Equus caballus SWI/SNF related, matrix associated, actin dependent regulator of chromatin subfamily c member 2 (SMARCC2)

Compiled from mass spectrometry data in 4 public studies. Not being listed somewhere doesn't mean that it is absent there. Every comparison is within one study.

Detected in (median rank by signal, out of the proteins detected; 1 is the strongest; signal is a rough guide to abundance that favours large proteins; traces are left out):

superficial digital flexor tendon; #1500 of 4600 (1 study)
deep digital flexor tendon; #1700 of 3900 (1 study)
common digital extensor tendon; #1700 of 3800 (1 study)
myofibroblasts; #1600 of 3200 (1 study)
articular cartilage; #2100 of 3000 (1 study)
right atrium; #2900 of 4800 (1 study)
left atrium; #3000 of 4500 (1 study)